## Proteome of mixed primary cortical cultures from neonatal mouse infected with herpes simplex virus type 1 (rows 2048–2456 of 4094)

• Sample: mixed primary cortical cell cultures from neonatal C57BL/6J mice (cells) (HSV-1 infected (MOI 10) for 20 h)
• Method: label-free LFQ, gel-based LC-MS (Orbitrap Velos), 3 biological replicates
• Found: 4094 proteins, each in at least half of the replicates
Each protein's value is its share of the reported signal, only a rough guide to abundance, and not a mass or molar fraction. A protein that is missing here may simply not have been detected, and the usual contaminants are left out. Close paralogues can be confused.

Mtnd5 [P03921]: 22 ppm; Ube2h [P62257]: 22 ppm; Pelp1 [Q9DBD5]: 22 ppm; Xab2 [Q9DCD2]: 22 ppm; Far1 [Q922J9]: 22 ppm; Dynlt1 [P51807]: 22 ppm; Src [P05480]: 22 ppm; Spcs3 [Q6ZWQ7]: 22 ppm, detected in 2 of 3; Srsf5 [O35326]: 22 ppm; Cd9 [P40240]: 22 ppm, detected in 2 of 3; Fam136a [Q9CR98]: 22 ppm; Mtcl3 [Q6NZL0]: 22 ppm; Get4 [Q9D1H7]: 22 ppm; Slc4a4 [O88343]: 22 ppm; Pcbp3 [P57722]: 22 ppm; Mrrf [Q9D6S7]: 22 ppm; Ddx21 [Q9JIK5]: 22 ppm; Rpa3 [Q9CQ71]: 22 ppm; Agap3 [Q8VHH5]: 22 ppm; Gripap1 [A2AEW9]: 22 ppm; Ube4b [Q9ES00]: 22 ppm; Rheb [Q921J2]: 22 ppm; Gemin5 [Q8BX17]: 22 ppm; Ubqln1 [Q8R317]: 22 ppm; Pnkp [Q9JLV6]: 22 ppm.
Cisd2 [Q9CQB5]: 21 ppm; Zpr1 [Q62384]: 21 ppm; Ina [P46660]: 21 ppm; Syne1 [Q6ZWR6]: 21 ppm; Marchf5 [Q3KNM2]: 21 ppm; Rrm2 [P11157]: 21 ppm; Isg15 [Q64339]: 21 ppm, detected in 2 of 3; Snx2 [Q9CWK8]: 21 ppm; Nup107 [Q8BH74]: 21 ppm; Cbr4 [Q91VT4]: 21 ppm; Gyg1 [Q9R062]: 21 ppm, detected in 2 of 3; Fbxo22 [Q78JE5]: 21 ppm; Anapc1 [P53995]: 21 ppm; Shmt1 [P50431]: 21 ppm, detected in 2 of 3; Rasa1 [E9PYG6]: 21 ppm; Clip1 [Q922J3]: 21 ppm; Snap25 [P60879]: 21 ppm; Pam16 [Q9CQV1]: 21 ppm; Abhd11 [Q8K4F5]: 21 ppm; Auh [Q9JLZ3]: 21 ppm; Sorbs2 [Q3UTJ2]: 21 ppm; Nenf [Q9CQ45]: 21 ppm; Aaas [P58742]: 21 ppm; Tia1 [P52912]: 21 ppm; Ndufa4 [Q62425]: 21 ppm.
Mpped2 [Q9CZJ0]: 21 ppm; Chchd6 [Q91VN4]: 21 ppm; Fech [P22315]: 21 ppm; Nup214 [Q80U93]: 21 ppm; Eipr1 [Q8K0G5]: 21 ppm; Nt5dc2 [Q91X76]: 21 ppm; Hmgn2 [P09602]: 21 ppm; Ttyh3 [Q6P5F7]: 21 ppm, detected in 2 of 3; Gbp6 [L7N1X8]: 21 ppm; Osbpl8 [B9EJ86]: 21 ppm; Pts [Q9R1Z7]: 21 ppm; Pmpcb [Q9CXT8]: 21 ppm; Acbd3 [Q8BMP6]: 21 ppm; Eri3 [Q8C460]: 21 ppm; Tial1 [P70318]: 21 ppm; Cnbp [P53996]: 21 ppm; Bcs1l [Q9CZP5]: 21 ppm; Cdc16 [Q8R349]: 20 ppm; Diablo [Q9JIQ3]: 20 ppm; Rbbp5 [Q8BX09]: 20 ppm; Bcas2 [Q9D287]: 20 ppm; Mtdh [Q80WJ7]: 20 ppm; Sh3gl2 [Q62420]: 20 ppm; Carm1 [Q9WVG6]: 20 ppm; Poldip2 [Q91VA6]: 20 ppm.
Acy1 [Q99JW2]: 20 ppm; Pgm3 [Q9CYR6]: 20 ppm; Ctnnbl1 [Q9CWL8]: 20 ppm; Adrm1 [Q9JKV1]: 20 ppm; Prpf4 [Q9DAW6]: 20 ppm; Irgq [Q8VIM9]: 20 ppm; Mrpl23 [O35972]: 20 ppm; Dhx36 [Q8VHK9]: 20 ppm; Gmpr2 [Q99L27]: 20 ppm; Tp53rkb [Q99PW4]: 20 ppm; Tmem30a [Q8VEK0]: 20 ppm; Dip2b [Q3UH60]: 20 ppm, detected in 2 of 3; Atl1 [Q8BH66]: 20 ppm; Nup54 [Q8BTS4]: 20 ppm; Cand2 [Q6ZQ73]: 20 ppm; Eml4 [Q3UMY5]: 20 ppm; Fundc2 [Q9D6K8]: 20 ppm; Spag9 [Q58A65]: 20 ppm; Enpp5 [Q9EQG7]: 20 ppm; Rps5 [P97461]: 20 ppm; Dut [Q9CQ43]: 20 ppm; Rab4a [P56371]: 20 ppm; Abcb7 [Q61102]: 20 ppm; Hectd1 [Q69ZR2]: 20 ppm; Yes1 [Q04736]: 20 ppm, detected in 2 of 3.
Mrpl21 [Q9D1N9]: 20 ppm; Smarcd3 [Q6P9Z1]: 20 ppm; Rpl22l1 [Q9D7S7]: 20 ppm; Atp9a [O70228]: 20 ppm; Brd3 [Q8K2F0]: 20 ppm; Tiprl [Q8BH58]: 20 ppm; Rabgap1 [A2AWA9]: 20 ppm; Ubtf [P25976]: 20 ppm; Robo2 [Q7TPD3]: 20 ppm; Bak1 [O08734]: 19 ppm; Lrrc49 [Q91YK0]: 19 ppm; Sap18 [O55128]: 19 ppm; Flot2 [Q60634]: 19 ppm; Acss2 [Q9QXG4]: 19 ppm; Xrcc5 [P27641]: 19 ppm; Timm10 [P62073]: 19 ppm; Ccdc25 [Q78PG9]: 19 ppm; Ccdc6 [D3YZP9]: 19 ppm; Exosc2 [Q8VBV3]: 19 ppm; Selenot [P62342]: 19 ppm; Pygl [Q9ET01]: 19 ppm; Fam98a [Q3TJZ6]: 19 ppm; Wdr18 [Q4VBE8]: 19 ppm; Syngr1 [O55100]: 19 ppm; Rap2b [P61226]: 19 ppm, detected in 2 of 3.
Hacl1 [Q9QXE0]: 19 ppm; Crip2 [Q9DCT8]: 19 ppm; Rpl31 [P62900]: 19 ppm; Rap2a [Q80ZJ1]: 19 ppm, detected in 2 of 3; Larp7 [Q05CL8]: 19 ppm; Mpc1 [P63030]: 19 ppm; Agpat3 [Q9D517]: 19 ppm; Acot9/Acot10 [Q9R0X4]: 19 ppm; Fkbp5 [Q64378]: 19 ppm; Mrps35 [Q8BJZ4]: 19 ppm; Actr1b [Q8R5C5]: 19 ppm; Chordc1 [Q9D1P4]: 19 ppm; Ptprs [B0V2N1]: 19 ppm; Septin6 [Q9R1T4]: 19 ppm; Trappc6b [Q9D289]: 19 ppm, detected in 2 of 3; Fnbp1l [Q8K012]: 19 ppm; Ist1 [Q9CX00]: 19 ppm; Rhob [P62746]: 19 ppm; Ankrd17 [Q99NH0]: 19 ppm; Necap1 [Q9CR95]: 19 ppm; Cyria [Q8BHZ0]: 19 ppm; Washc5 [Q8C2E7]: 19 ppm; Gk [Q64516]: 19 ppm; Itsn1 [Q9Z0R4]: 19 ppm; Tbc1d15 [Q9CXF4]: 19 ppm.
B3gat3 [P58158]: 19 ppm; Gpr107 [Q8BUV8]: 19 ppm, detected in 2 of 3; Nsd2 [Q8BVE8]: 18 ppm; Farp1 [F8VPU2]: 18 ppm; Mprip [P97434]: 18 ppm; Bola1 [Q9D8S9]: 18 ppm; Osbpl1a [Q91XL9]: 18 ppm; Epb41l3 [Q9WV92]: 18 ppm; Srsf4 [Q8VE97]: 18 ppm; Nudt9 [Q8BVU5]: 18 ppm; Pip4p2 [Q9CZX7]: 18 ppm; Lgmn [O89017]: 18 ppm, detected in 2 of 3; Cluh [Q5SW19]: 18 ppm; Cd63 [P41731]: 18 ppm; Arfip1 [G5E8V9]: 18 ppm; Tmem165 [P52875]: 18 ppm; Dnajc11 [Q5U458]: 18 ppm; Mtres1 [Q9CQF4]: 18 ppm; Alg2 [Q9DBE8]: 18 ppm; Prkaa1 [Q5EG47]: 18 ppm; Apip [Q9WVQ5]: 18 ppm; Rcn1 [Q05186]: 18 ppm; Lypla2 [Q9WTL7]: 18 ppm, detected in 2 of 3; Hgs [Q99LI8]: 18 ppm; Nras [P08556]: 18 ppm.
Pofut2 [Q8VHI3]: 18 ppm; Ipo11 [Q8K2V6]: 18 ppm; Enpp4 [Q8BTJ4]: 18 ppm; Mgst3 [Q9CPU4]: 18 ppm; Prune1 [Q8BIW1]: 18 ppm; Camk2g [Q923T9]: 18 ppm; Cpsf1 [Q9EPU4]: 18 ppm; Ythdf3 [Q8BYK6]: 18 ppm; Gpt2 [Q8BGT5]: 18 ppm; Osbp [Q3B7Z2]: 18 ppm; Mrpl15 [Q9CPR5]: 18 ppm; Isca2 [Q9DCB8]: 18 ppm; Cdk5 [P49615]: 18 ppm; Ndufv3 [Q8BK30]: 18 ppm; Vps53 [Q8CCB4]: 18 ppm; Pacc1 [Q9D771]: 18 ppm; Ptgr2 [Q8VDQ1]: 18 ppm, detected in 2 of 3; Pex19 [Q8VCI5]: 18 ppm; Slc1a2 [P43006]: 18 ppm; Necap2 [Q9D1J1]: 18 ppm; Tango2 [P54797]: 18 ppm, detected in 2 of 3; Vps37b [Q8R0J7]: 17 ppm; Mtco1 [P00397]: 17 ppm; Vps25 [Q9CQ80]: 17 ppm, detected in 2 of 3; Negr1 [Q80Z24]: 17 ppm.
Ppm1b [P36993]: 17 ppm; Rwdd1 [Q9CQK7]: 17 ppm; Gbf1 [Q6DFZ1]: 17 ppm; Armh3 [Q6PD19]: 17 ppm; Pak1 [O88643]: 17 ppm; Clptm1l [Q8BXA5]: 17 ppm; Pex11b [Q9Z210]: 17 ppm; Nit1 [Q8VDK1]: 17 ppm; Mia3 [Q8BI84]: 17 ppm; Gbp2 [Q9Z0E6]: 17 ppm; Ndufaf1 [Q9CWX2]: 17 ppm; Nhp2 [Q9CRB2]: 17 ppm, detected in 2 of 3; Iqgap2 [Q3UQ44]: 17 ppm; Dnaaf10 [Q8BGF3]: 17 ppm; Islr2 [Q5RKR3]: 17 ppm; Arf6 [P62331]: 17 ppm; Scpep1 [Q920A5]: 17 ppm; Phf6 [Q9D4J7]: 17 ppm; Stag2 [O35638]: 17 ppm; Rraga/Rragb [Q80X95]: 17 ppm; Mrps16 [Q9CPX7]: 17 ppm; Macrod1 [Q922B1]: 17 ppm, detected in 2 of 3; Syngr3 [Q8R191]: 17 ppm; Timm8b [P62077]: 17 ppm; Ctsl [P06797]: 17 ppm.
Ephx2 [P34914]: 17 ppm, detected in 2 of 3; Gga1 [Q8R0H9]: 17 ppm; Selenoh [Q3UQA7]: 17 ppm; Atp5pf [P97450]: 17 ppm; Stau1 [Q9Z108]: 17 ppm; Exoc4 [O35382]: 17 ppm; Cpox [P36552]: 17 ppm; Kct2 [Q8K201]: 17 ppm; Commd3 [Q63829]: 17 ppm; Csnk1a1 [Q8BK63]: 17 ppm; Smpdl3b [P58242]: 17 ppm; Mgat2 [Q921V5]: 17 ppm; Ado [Q6PDY2]: 17 ppm; Sec14l2 [Q99J08]: 17 ppm; Ogfr [Q99PG2]: 17 ppm; Slc39a7 [Q31125]: 17 ppm; Cpne2 [P59108]: 17 ppm; Prodh [Q9WU79]: 17 ppm, detected in 2 of 3; Dpy30 [Q99LT0]: 17 ppm; Phka1 [P18826]: 17 ppm; Asap1 [Q9QWY8]: 17 ppm; Aga [Q64191]: 17 ppm; Snca [O55042]: 17 ppm; Cpq [Q9WVJ3]: 17 ppm; Itfg1 [Q99KW9]: 17 ppm.
Arf2 [Q8BSL7]: 17 ppm, detected in 2 of 3; Rbm4 [Q8C7Q4]: 16 ppm, detected in 2 of 3; Ptk7 [Q8BKG3]: 16 ppm; Thyn1 [Q91YJ3]: 16 ppm; Dazap1 [Q9JII5]: 16 ppm; Lcp1 [Q61233]: 16 ppm; Mphosph8 [Q3TYA6]: 16 ppm, detected in 2 of 3; Icam1 [P13597]: 16 ppm, detected in 2 of 3; Ube3a [O08759]: 16 ppm; Endod1 [Q8C522]: 16 ppm; Igsf3 [Q6ZQA6]: 16 ppm; Cstf2 [Q8BIQ5]: 16 ppm; Mix23 [Q8R3Q6]: 16 ppm; Snu13 [Q9D0T1]: 16 ppm; Mmab [Q9D273]: 16 ppm; Ampd2 [Q9DBT5]: 16 ppm; Memo1 [Q91VH6]: 16 ppm, detected in 2 of 3; Oxsr1 [Q6P9R2]: 16 ppm; Lcmt1 [A2RTH5]: 16 ppm; Bclaf1 [Q8K019]: 16 ppm; Dhrs7b [Q99J47]: 16 ppm; Iba57 [Q8CAK1]: 16 ppm; Arl2 [Q9D0J4]: 16 ppm, detected in 2 of 3; Magt1 [Q9CQY5]: 16 ppm; Vamp2 [P63044]: 16 ppm.
Mrpl2 [Q9D773]: 16 ppm; Igfbp2 [P47877]: 16 ppm; Birc6 [O88738]: 16 ppm; Mapk10/Mapk9 [Q61831]: 16 ppm; Vps51 [Q3UVL4]: 16 ppm; Ppif [Q99KR7]: 16 ppm; Cfap20 [Q8BTU1]: 16 ppm; Dtx3 [Q80V91]: 16 ppm; S100a4 [P07091]: 16 ppm; Gapvd1 [Q6PAR5]: 16 ppm; Msi2 [Q920Q6]: 16 ppm; Enah [Q03173]: 16 ppm; Atp6v1f [Q9D1K2]: 16 ppm; Abhd6 [Q8R2Y0]: 16 ppm; Preb [Q9WUQ2]: 16 ppm; Rbx1 [P62878]: 16 ppm; Thoc5 [Q8BKT7]: 16 ppm; Hebp1 [Q9R257]: 16 ppm, detected in 2 of 3; Hdac1 [O09106]: 16 ppm; Faf1 [P54731]: 16 ppm; Rabgap1l [A6H6A9]: 16 ppm; Amt [Q8CFA2]: 16 ppm, detected in 2 of 3; Itgb8 [Q0VBD0]: 16 ppm; Caskin1 [Q6P9K8]: 16 ppm, detected in 2 of 3; Thoc1 [Q8R3N6]: 16 ppm.
Mrpl37 [Q921S7]: 16 ppm; Tmem126a [Q9D8Y1]: 16 ppm; Uqcc2 [Q9CQY6]: 16 ppm; Ap1s2 [Q9DB50]: 15 ppm; Eif3j1/Eif3j2 [Q3UGC7]: 15 ppm; Tigar [Q8BZA9]: 15 ppm; Ncs1 [Q8BNY6]: 15 ppm; Tle3 [Q3TY99]: 15 ppm; Rpia [P47968]: 15 ppm; Ufm1 [P61961]: 15 ppm, detected in 2 of 3; Polr2e [Q80UW8]: 15 ppm; Gls [D3Z7P3]: 15 ppm; Syn1 [O88935]: 15 ppm; Sdcbp [O08992]: 15 ppm, detected in 2 of 3; Pde6d [O55057]: 15 ppm; B4galnt1 [Q09200]: 15 ppm; Zbtb8os [Q505B7]: 15 ppm; Neo1 [P97798]: 15 ppm; Cul4a [Q3TCH7]: 15 ppm; Wdr12 [Q9JJA4]: 15 ppm; Unc119b [Q8C4B4]: 15 ppm; Prkag2 [Q91WG5]: 15 ppm; Chmp5 [Q9D7S9]: 15 ppm; Pofut1 [Q91ZW2]: 15 ppm; Dguok [Q9QX60]: 15 ppm.
Nup160 [Q9Z0W3]: 15 ppm; Chm [Q9QXG2]: 15 ppm; Padi2 [Q08642]: 15 ppm, detected in 2 of 3; Nrcam [Q810U4]: 15 ppm; Vsnl1 [P62761]: 15 ppm; Coro7 [Q9D2V7]: 15 ppm; Srsf11 [Q3UIX4]: 15 ppm; Metap1 [Q8BP48]: 15 ppm; Ncam2 [O35136]: 15 ppm; Cherp [Q8CGZ0]: 15 ppm; Sars2 [Q9JJL8]: 15 ppm; Ppp1r12a [Q9DBR7]: 15 ppm; Pmvk [Q9D1G2]: 15 ppm, detected in 2 of 3; Naa10 [Q9QY36]: 15 ppm, detected in 2 of 3; Dnajb1 [Q9QYJ3]: 15 ppm; Arvcf [P98203]: 15 ppm; Tnpo3 [Q6P2B1]: 15 ppm; Ndufb11 [O09111]: 15 ppm; Ash2l [Q91X20]: 15 ppm; Saal1 [Q9D2C2]: 15 ppm; S100a10 [P08207]: 15 ppm, detected in 2 of 3; Armc8 [Q9DBR3]: 15 ppm; Dis3l2 [Q8CI75]: 15 ppm; Eml1 [Q05BC3]: 15 ppm; Kifc1 [Q9QWT9]: 15 ppm.
Dlg1 [Q811D0]: 15 ppm; Pomgnt2 [Q8BW41]: 15 ppm; Mttp [O08601]: 15 ppm; Bdh2 [Q8JZV9]: 15 ppm, detected in 2 of 3; Pcyt1a/Pcyt1b [P49586]: 15 ppm; Rab8b [P61028]: 15 ppm; Bpgm [P15327]: 15 ppm; Chmp2a [Q9DB34]: 15 ppm; Braf [P28028]: 14 ppm; Fcho2 [Q3UQN2]: 14 ppm, detected in 2 of 3; Ctsc [P97821]: 14 ppm; Atg3 [Q9CPX6]: 14 ppm, detected in 2 of 3; Atp2b4 [Q6Q477]: 14 ppm; Map2k1 [P31938]: 14 ppm; Cyp20a1 [Q8BKE6]: 14 ppm; Tubgcp2 [Q921G8]: 14 ppm; Mras [O08989]: 14 ppm; Wdr26 [Q8C6G8]: 14 ppm; Ids [Q08890]: 14 ppm; Ptp4a2 [O70274]: 14 ppm; Cfdp1 [O88271]: 14 ppm; Fdxr [Q61578]: 14 ppm; Psmg1 [Q9JK23]: 14 ppm; Grcc10 [O35127]: 14 ppm; Lgalsl [Q8VED9]: 14 ppm.
Ugt8 [Q64676]: 14 ppm, detected in 2 of 3; Ndrg1 [Q62433]: 14 ppm; Gpx7 [Q99LJ6]: 14 ppm; Afg3l2 [Q8JZQ2]: 14 ppm; Stx8 [O88983]: 14 ppm; Man2a2 [Q8BRK9]: 14 ppm; Mbnl1 [Q9JKP5]: 14 ppm; Mvk [Q9R008]: 14 ppm; Acsl3 [Q9CZW4]: 14 ppm; Nup88 [Q8CEC0]: 14 ppm; Trappc5 [Q9CQA1]: 14 ppm; Fahd1 [Q8R0F8]: 14 ppm; Crtac1 [Q8R555]: 14 ppm, detected in 2 of 3; Wdr13 [Q91V09]: 14 ppm; Lsm5 [P62322]: 14 ppm, detected in 2 of 3; Mtor [Q9JLN9]: 14 ppm; Llgl1 [Q80Y17]: 14 ppm, detected in 2 of 3; Faf2 [Q3TDN2]: 14 ppm, detected in 2 of 3; Elp4 [Q9ER73]: 14 ppm; Nsun2 [Q1HFZ0]: 14 ppm; Pde12 [Q3TIU4]: 14 ppm; Nudt16 [Q6P3D0]: 14 ppm; Adnp [Q9Z103]: 14 ppm; Mrpl12 [Q9DB15]: 14 ppm; Gsk3a [Q2NL51]: 14 ppm.
Sh3glb1 [Q9JK48]: 14 ppm; Srp14 [P16254]: 14 ppm; Lamtor4 [Q8CF66]: 14 ppm; Dnaja3 [Q99M87]: 14 ppm; Pdlim4 [P70271]: 14 ppm, detected in 2 of 3; Iah1 [Q9DB29]: 14 ppm, detected in 2 of 3; Mrpl44 [Q9CY73]: 14 ppm; Mrps9 [Q9D7N3]: 14 ppm; Trappc4 [Q9ES56]: 14 ppm.